WASH complex subunit 3 (WASHC3), Chlorocebus sabaeus

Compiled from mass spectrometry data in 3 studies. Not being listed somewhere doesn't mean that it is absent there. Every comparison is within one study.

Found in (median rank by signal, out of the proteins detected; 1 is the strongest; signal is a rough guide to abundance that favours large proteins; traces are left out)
- Vero E6 cells (Chlorocebus sabaeus with Severe acute respiratory syndrome coronavirus 2); #3100 of 5300 (2 studies, 2800 to 3400)
- Vero E6 cells; #3400 of 6100 (1 study)
- COS-7 cells; #4500 of 7900 (1 study)